Title: Danio rerio si:ch211-107o10.3 Si:ch211-107o10.3

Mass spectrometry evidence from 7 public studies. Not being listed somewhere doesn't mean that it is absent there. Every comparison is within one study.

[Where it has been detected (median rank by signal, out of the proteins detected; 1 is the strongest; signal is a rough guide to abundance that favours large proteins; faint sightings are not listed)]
  liver  rank 480 of 5200 (1 study)
  larva  rank 1500 of 6000 (1 study)
  gastrointestinal tract  rank 1100 of 1700 (1 study)
  eye  rank 1900 of 2700 (1 study)
  PAC2 cells  rank 3100 of 6400 (1 study)
  sperm  rank 2700 of 4700 (1 study)
  larval trunk  rank 3800 of 5700 (1 study)